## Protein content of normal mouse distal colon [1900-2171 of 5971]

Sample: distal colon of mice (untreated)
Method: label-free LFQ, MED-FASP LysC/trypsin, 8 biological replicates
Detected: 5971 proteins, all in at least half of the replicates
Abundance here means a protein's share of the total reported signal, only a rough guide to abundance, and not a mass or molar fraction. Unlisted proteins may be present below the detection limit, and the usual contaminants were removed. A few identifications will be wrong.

Eukaryotic translation initiation factor 2A (Eif2a): 64 ppm; Ataxin-2-like protein (Atxn2l): 64 ppm; Small nuclear ribonucleoprotein E (Snrpe): 64 ppm; Importin subunit alpha-4 (Kpna3): 64 ppm; Heterogeneous nuclear ribonucleoprotein D-like (Hnrnpdl): 64 ppm; Exocyst complex component 3 (Exoc3): 64 ppm; Protein S100-A16 (S100a16): 64 ppm; Serine/threonine-protein phosphatase 2A 56 kDa regulatory subunit epsilon isoform (Ppp2r5e): 64 ppm; Elongin-C (Eloc): 64 ppm; Transcription factor A, mitochondrial (Tfam): 63 ppm; Cell surface glycoprotein MUC18 (Mcam): 63 ppm; Secernin-2 (Scrn2): 63 ppm; Peflin (Pef1): 63 ppm; cAMP-dependent protein kinase type I-alpha regulatory subunit (Prkar1a): 63 ppm; Phosphoribosyl pyrophosphate synthase-associated protein 1 (Prpsap1): 63 ppm; Ribonucleoprotein PTB-binding 1 (Raver1): 63 ppm; Cytochrome P450 2C40 (Cyp2c40): 63 ppm; Pleckstrin homology domain-containing family A member 7 (Plekha7): 63 ppm; Secretory carrier-associated membrane protein 1 (Scamp1): 63 ppm; NHP2-like protein 1 (Snu13): 63 ppm; Protein phosphatase 1 regulatory subunit 7 (Ppp1r7): 63 ppm; Tissue alpha-L-fucosidase (Fuca1): 63 ppm; Putative pre-mRNA-splicing factor ATP-dependent RNA helicase DHX32 (Dhx32): 63 ppm.
Arylacetamide deacetylase (Aadac): 63 ppm; Very-long-chain (3R)-3-hydroxyacyl-CoA dehydratase 3 (Hacd3): 63 ppm; Transmembrane protein 254 (Tmem254): 63 ppm; Isochorismatase domain-containing protein 2A (Isoc2a): 63 ppm; Dystroglycan 1 (Dag1): 63 ppm; Golgi integral membrane protein 4 (Golim4): 62 ppm; Tetraspanin-8 (Tspan8): 62 ppm; Coxsackievirus and adenovirus receptor homolog (Cxadr): 62 ppm; ATP synthase F(0) complex subunit k, mitochondrial (Atp5mk): 62 ppm; Ras-related protein Rab-18 (Rab18): 62 ppm; P2X purinoceptor 4 (P2rx4): 62 ppm; Microtubule-associated protein RP/EB family member 2 (Mapre2): 62 ppm; Translocon-associated protein subunit gamma (Ssr3): 62 ppm; Ubiquitin-like modifier-activating enzyme 7 (Uba7): 62 ppm; Flap endonuclease 1 (Fen1): 62 ppm; Nucleosome assembly protein 1-like 1 (Nap1l1): 62 ppm; Sorting nexin-12 (Snx12): 62 ppm; Lanosterol 14-alpha demethylase (Cyp51a1): 62 ppm; Riboflavin kinase (Rfk): 62 ppm; Caspase-6 (Casp6): 62 ppm; Costars family protein ABRACL (Abracl): 61 ppm; ADP-dependent glucokinase (Adpgk): 61 ppm; Calmin (Clmn): 61 ppm.
Chloride channel accessory 4B (Clca4b): 61 ppm; DNA (cytosine-5)-methyltransferase 1 (Dnmt1): 61 ppm; Cullin-3 (Cul3): 61 ppm; Far upstream element (FUSE) binding protein 3 (Fubp3): 61 ppm; Angiogenin-4 (Ang4): 61 ppm; DnaJ homolog subfamily C member 8 (Dnajc8): 61 ppm; Ubiquitin carboxyl-terminal hydrolase 4 (Usp4): 61 ppm; Dehydrogenase/reductase SDR family member 7B (Dhrs7b): 61 ppm; Tubulointerstitial nephritis antigen-like (Tinagl1): 61 ppm; F-actin-uncapping protein LRRC16A (Carmil1): 61 ppm; Tether containing UBX domain for GLUT4 (Aspscr1): 61 ppm; Conserved oligomeric Golgi complex subunit 2 (Cog2): 61 ppm; Protein phosphatase 1A (Ppm1a): 61 ppm; Aldehyde dehydrogenase, cytosolic 1 (Aldh1a7): 61 ppm; Alpha-(1,6)-fucosyltransferase (Fut8): 61 ppm; Dynactin subunit 3 (Dctn3): 61 ppm; SUN domain-containing protein 2 (Sun2): 61 ppm; Fibrinogen alpha chain (Fga): 60 ppm; NEDD8-conjugating enzyme Ubc12 (Ube2m): 60 ppm; Apoptosis facilitator Bcl-2-like protein 14 (Bcl2l14): 60 ppm; N-acetyl-D-glucosamine kinase (Nagk): 60 ppm; Ubiquitin-like FUBI-ribosomal protein eS30 fusion protein (Fau): 60 ppm; Prostacyclin synthase (Ptgis): 60 ppm.
N-acyl-aromatic-L-amino acid amidohydrolase (carboxylate-forming) (Acy3): 60 ppm; Carboxymethylenebutenolidase homolog (Cmbl): 60 ppm; Soluble calcium-activated nucleotidase 1 (Cant1): 60 ppm; Protein SON (Son): 60 ppm; V-type proton ATPase subunit H (Atp6v1h): 60 ppm; Dedicator of cytokinesis protein 7 (Dock7): 60 ppm; Small ribosomal subunit protein mS39 (Ptcd3): 60 ppm; Protein DDI1 homolog 2 (Ddi2): 60 ppm; Omega-amidase NIT2 (Nit2): 60 ppm; Cathepsin B (Ctsb): 60 ppm; Cytoplasmic dynein 1 light intermediate chain 2 (Dync1li2): 60 ppm; Short/branched chain specific acyl-CoA dehydrogenase, mitochondrial (Acadsb): 60 ppm; Palmitoyl-protein thioesterase 1 (Ppt1): 60 ppm; Cyclic GMP-AMP phosphodiesterase SMPDL3A (Smpdl3a): 59 ppm; Growth factor receptor-bound protein 2 (Grb2): 59 ppm; Peripheral plasma membrane protein CASK (Cask): 59 ppm; Integrator complex subunit 1 (Ints1): 59 ppm; MMS19 nucleotide excision repair protein homolog (Mms19): 59 ppm; Protein adenylyltransferase SelO, mitochondrial (Selenoo): 59 ppm; Active breakpoint cluster region-related protein (Abr): 59 ppm; Large ribosomal subunit protein mL65 (Mrps30): 59 ppm; Striatin (Strn): 59 ppm; A-kinase anchor protein 8 (Akap8): 59 ppm.
Unconventional myosin-Ib (Myo1b): 59 ppm; TRPM8 channel-associated factor 2 (Tcaf2): 59 ppm; Nuclear pore membrane glycoprotein 210 (Nup210): 59 ppm; Vacuolar protein sorting-associated protein 45 (Vps45): 59 ppm; Triokinase/FMN cyclase (Tkfc): 59 ppm; Calpain-5 (Capn5): 58 ppm; Gastrotropin (Fabp6): 58 ppm; Electrogenic sodium bicarbonate cotransporter 1 (Slc4a4): 58 ppm; PDZ and LIM domain protein 4 (Pdlim4): 58 ppm; Translocation protein SEC63 homolog (Sec63): 58 ppm; Switch-associated protein 70 (Swap70): 58 ppm; Prostaglandin reductase 2 (Ptgr2): 58 ppm; [Pyruvate dehydrogenase (acetyl-transferring)] kinase isozyme 3, mitochondrial (Pdk3): 58 ppm; Phosphoenolpyruvate carboxykinase, cytosolic [GTP] (Pck1): 58 ppm; Ral GTPase-activating protein subunit beta (Ralgapb): 58 ppm; DnaJ homolog subfamily B member 4 (Dnajb4): 58 ppm; Ras-related protein Rab-27B (Rab27b): 58 ppm; Pre-mRNA-processing factor 40 homolog A (Prpf40a): 58 ppm; Platelet-activating factor acetylhydrolase 2, cytoplasmic (Pafah2): 57 ppm; CMP-sialic acid transporter (Slc35a1): 57 ppm; Glyoxylate reductase/hydroxypyruvate reductase (Grhpr): 57 ppm; Proteasomal ubiquitin receptor ADRM1 (Adrm1): 57 ppm; Radixin (Rdx): 57 ppm.
O-phosphoseryl-tRNA(Sec) selenium transferase (Sepsecs): 57 ppm; Ubiquitin carboxyl-terminal hydrolase 24 (Usp24): 57 ppm; NHL repeat-containing protein 2 (Nhlrc2): 57 ppm; Geranylgeranyl transferase type-2 subunit alpha (Rabggta): 57 ppm; Acyl-CoA dehydrogenase family member 10 (Acad10): 57 ppm; Phosphatidylinositol transfer protein beta isoform (Pitpnb): 57 ppm; Cullin-2 (Cul2): 57 ppm; Lysosome membrane protein 2 (Scarb2): 57 ppm; Armadillo repeat-containing protein 10 (Armc10): 57 ppm; DNA polymerase delta catalytic subunit (Pold1): 56 ppm; Copper transport protein ATOX1 (Atox1): 56 ppm; Serine protease 32 (Prss32): 56 ppm; Maleylacetoacetate isomerase (Gstz1): 56 ppm; Protein tyrosine phosphatase type IVA 2 (Ptp4a2): 56 ppm; Cysteine--tRNA ligase, cytoplasmic (Cars1): 56 ppm; RNA-binding protein FXR1 (Fxr1): 56 ppm; Protein DOP1B (Dop1b): 56 ppm; Transmembrane protein 214 (Tmem214): 56 ppm; GDP-fucose transporter 1 (Slc35c1): 56 ppm; Calcium uptake protein 1, mitochondrial (Micu1): 56 ppm; Signal recognition particle receptor subunit beta (Srprb): 56 ppm; Thy-1 membrane glycoprotein (Thy1): 56 ppm; Proteasome subunit beta type-9 (Psmb9): 56 ppm.
UV excision repair protein RAD23 (Rad23a): 56 ppm; Large ribosomal subunit protein uL4m (Mrpl4): 56 ppm; Acyl-coenzyme A thioesterase 11 (Acot11): 56 ppm; V-type proton ATPase subunit F (Atp6v1f): 56 ppm; tRNA N6-adenosine threonylcarbamoyltransferase (Osgep): 56 ppm; Lysosome-associated membrane glycoprotein 2 (Lamp2): 56 ppm; Translation initiation factor eIF2B subunit epsilon (Eif2b5): 56 ppm; Alpha-mannosidase 2C1 (Man2c1): 56 ppm; Retinoid-inducible serine carboxypeptidase (Scpep1): 56 ppm; V-type proton ATPase subunit d 1 (Atp6v0d1): 56 ppm; COP9 signalosome complex subunit 7a (Cops7a): 55 ppm; unspecific monooxygenase (Cyp2c65): 55 ppm; Lysosomal alpha-glucosidase (Gaa): 55 ppm; Mitochondrial Rho GTPase 2 (Rhot2): 55 ppm; RNA 2'-O-methyltransferase FBLL1 (Fbll1): 55 ppm; Leucine-rich repeat-containing protein 1 (Lrrc1): 55 ppm; Shootin-1 (Shtn1): 55 ppm; Signal transducer and activator of transcription 1 (Stat1): 55 ppm; PC4 and SFRS1-interacting protein (Psip1): 55 ppm; Septin-5 (Septin5): 55 ppm; Thioredoxin domain-containing protein 12 (Txndc12): 55 ppm; Cyclin-dependent kinase 5 (Cdk5): 55 ppm; Microtubule-associated protein 1S (Map1s): 55 ppm.
Rab15 effector protein (Rep15): 55 ppm; Engulfment and cell motility protein 3 (Elmo3): 55 ppm; Integrin alpha-5 (Itga5): 55 ppm; Ras-related protein Rab-21 (Rab21): 55 ppm; Myotubularin (Mtm1): 55 ppm; Inactive tyrosine-protein kinase 7 (Ptk7): 55 ppm; Apoptosis regulator BAX (Bax): 55 ppm; Mitochondrial-processing peptidase subunit beta (Pmpcb): 55 ppm; Protein disulfide-isomerase TMX3 (Tmx3): 55 ppm; Guanine nucleotide-binding protein G(s) subunit alpha isoforms short (Gnas): 55 ppm; Septin-8 (Septin8): 54 ppm; Protein phosphatase 1G (Ppm1g): 54 ppm; Tetratricopeptide repeat protein 39A (Ttc39a): 54 ppm; Alpha-defensin 20 (Defa20): 54 ppm; Golgi phosphoprotein 3 (Golph3): 54 ppm; All-trans-retinol 13,14-reductase (Retsat): 54 ppm; Thioredoxin-related transmembrane protein 1 (Tmx1): 54 ppm; FAD synthase (Flad1): 54 ppm; WAS/WASL-interacting protein family member 2 (Wipf2): 54 ppm; D-glutamate cyclase, mitochondrial (Dglucy): 54 ppm; Fructose-bisphosphate aldolase C (Aldoc): 54 ppm; Reticulocalbin-2 (Rcn2): 54 ppm; Serine/threonine-protein phosphatase 2A 56 kDa regulatory subunit alpha isoform (Ppp2r5a): 54 ppm.
Serine dehydratase-like (Sdsl): 54 ppm; UBX domain-containing protein 4 (Ubxn4): 54 ppm; Leucine-rich repeat flightless-interacting protein 1 (Lrrfip1): 54 ppm; Ribosyldihydronicotinamide dehydrogenase [quinone] (Nqo2): 53 ppm; Charged multivesicular body protein 1B1 (Chmp1b1): 53 ppm; Dystrophin (Dmd): 53 ppm; U5 small nuclear ribonucleoprotein 40 kDa protein (Snrnp40): 53 ppm; Serine hydrolase BPHL (Bphl): 53 ppm; L-lactate dehydrogenase B chain (Ldhb): 53 ppm; Trafficking protein particle complex subunit 3 (Trappc3): 53 ppm; Serine palmitoyltransferase 1 (Sptlc1): 53 ppm; Nuclear pore complex protein Nup107 (Nup107): 53 ppm; Exportin-5 (Xpo5): 53 ppm; Spliceosome associated factor 3, U4/U6 recycling protein (Sart3): 53 ppm; Mitochondrial import receptor subunit TOM7 homolog (Tomm7): 53 ppm; Serine/threonine-protein kinase mTOR (Mtor): 53 ppm; Carbamoyl-phosphate synthase [ammonia], mitochondrial (Cps1): 53 ppm; Dipeptidyl peptidase 2 (Dpp7): 53 ppm; Alpha-2-HS-glycoprotein (Ahsg): 53 ppm; OCIA domain-containing protein 1 (Ociad1): 53 ppm; Protein MEMO1 (Memo1): 53 ppm; Vacuolar protein sorting-associated protein VTA1 homolog (Vta1): 53 ppm; Syntaxin-binding protein 3 (Stxbp3): 53 ppm.
Neural cell adhesion molecule L1 (L1cam): 52 ppm; Small ribosomal subunit protein bS6m (Mrps6): 52 ppm; Oligoribonuclease, mitochondrial (Rexo2): 52 ppm; 2'-5'-oligoadenylate synthase 1A (Oas1a): 52 ppm; Chromatin target of PRMT1 protein (Chtop): 52 ppm; Ubiquitin-protein ligase E3C (Ube3c): 52 ppm; Collagen alpha-4(VI) chain (Col6a4): 52 ppm; Ubiquitin-associated protein 2-like (Ubap2l): 52 ppm; DnaJ homolog subfamily C member 11 (Dnajc11): 52 ppm; Galectin-3-binding protein (Lgals3bp): 52 ppm; Neurolysin, mitochondrial (Nln): 52 ppm; SWI/SNF-related matrix-associated actin-dependent regulator of chromatin subfamily E member 1 (Smarce1): 52 ppm; Sorting nexin-6 (Snx6): 52 ppm; AP-3 complex subunit mu-1 (Ap3m1): 52 ppm; Asparagine synthetase [glutamine-hydrolyzing] (Asns): 52 ppm; WW domain-binding protein 11 (Wbp11): 52 ppm; Ras-related protein Rab-5B (Rab5b): 52 ppm; Zinc finger CCCH type containing 7B (Zc3h7b): 52 ppm, found in 7 of 8; Integrin alpha-2 (Itga2): 52 ppm; Protein VAC14 homolog (Vac14): 52 ppm; Cytochrome c oxidase assembly factor 3 homolog, mitochondrial (Coa3): 52 ppm; CAP-Gly domain-containing linker protein 1 (Clip1): 51 ppm; Large ribosomal subunit protein uL15m (Mrpl15): 51 ppm.
Death-associated protein kinase 3 (Dapk3): 51 ppm; DnaJ homolog subfamily A member 3, mitochondrial (Dnaja3): 51 ppm; Carboxypeptidase Q (Cpq): 51 ppm; FRY like transcription coactivator (Fryl): 51 ppm; Acidic leucine-rich nuclear phosphoprotein 32 family member E (Anp32e): 51 ppm; Small ribosomal subunit protein uS9m (Mrps9): 51 ppm; Rho-related GTP-binding protein RhoC (Rhoc): 51 ppm; Neuroplastin (Nptn): 51 ppm; Chloride intracellular channel protein 5 (Clic5): 51 ppm; Iron-sulfur clusters transporter ABCB7, mitochondrial (Abcb7): 51 ppm; tRNA-dihydrouridine(47) synthase [NAD(P)(+)]-like (Dus3l): 51 ppm; Nucleoplasmin-3 (Npm3): 51 ppm; BUB3-interacting and GLEBS motif-containing protein ZNF207 (Znf207): 51 ppm; Nuclear ubiquitous casein and cyclin-dependent kinase substrate 1 (Nucks1): 51 ppm; Golgin subfamily A member 5 (Golga5): 51 ppm; ATP-dependent RNA helicase DDX42 (Ddx42): 51 ppm; RNA-binding protein 27 (Rbm27): 50 ppm; 5'-AMP-activated protein kinase catalytic subunit alpha-2 (Prkaa2): 50 ppm; Choline transporter-like protein 4 (Slc44a4): 50 ppm; Protein mono-ADP-ribosyltransferase PARP14 (Parp14): 50 ppm; Mannose-P-dolichol utilization defect 1 protein (Mpdu1): 50 ppm; Ribosomal L1 domain-containing protein 1 (Rsl1d1): 50 ppm; Oxygen-dependent coproporphyrinogen-III oxidase, mitochondrial (Cpox): 50 ppm.
Serine/threonine-protein kinase/endoribonuclease IRE2 (Ern2): 50 ppm; Protein canopy homolog 2 (Cnpy2): 50 ppm; Nardilysin (Nrdc): 50 ppm; Ribosomal protein eL22-like 1 (Rpl22l1): 50 ppm; Malonyl-CoA decarboxylase, mitochondrial (Mlycd): 50 ppm; Pleiotropic regulator 1 (Plrg1): 50 ppm; N-alpha-acetyltransferase 25, NatB auxiliary subunit (Naa25): 50 ppm; Mitochondrial potassium channel ATP-binding subunit (Abcb8): 50 ppm; Luc7-like protein 3 (Luc7l3): 50 ppm; Large ribosomal subunit protein mL43 (Mrpl43): 50 ppm; Sigma non-opioid intracellular receptor 1 (Sigmar1): 50 ppm; Phosphatidylserine lipase ABHD16A (Abhd16a): 50 ppm; Galactose-3-O-sulfotransferase 2 (Gal3st2): 50 ppm; Actin-related protein 2/3 complex subunit 5-like protein (Arpc5l): 50 ppm; YTH domain-containing family protein 3 (Ythdf3): 50 ppm; Small ribosomal subunit protein bS16m (Mrps16): 50 ppm; Sialoadhesin (Siglec1): 50 ppm; Large ribosomal subunit protein mL44 (Mrpl44): 49 ppm; [F-actin]-monooxygenase MICAL1 (Mical1): 49 ppm.